**Oryza sativa Urease accessory protein G (UREG) [Q6AUF3]**

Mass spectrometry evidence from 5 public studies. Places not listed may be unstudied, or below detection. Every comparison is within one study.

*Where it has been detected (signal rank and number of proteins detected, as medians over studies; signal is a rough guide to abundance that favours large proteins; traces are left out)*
- leaf — #1400 of 7500 (3 studies, 1000 to 2400)
- seedling — #1800 of 4200 (1 study)
- leaf (Oryza sativa with Magnaporthe oryzae) — #1300 of 2300 (1 study)
- shoot (Oryza sativa with Rhizoctonia solani) — #1900 of 4300 (1 study)
- shoot — #1900 of 4300 (1 study)
- seed — #3100 of 6000 (1 study)

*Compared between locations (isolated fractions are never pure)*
- Oryza sativa; seed vs leaf: 3.1× lower (n=3)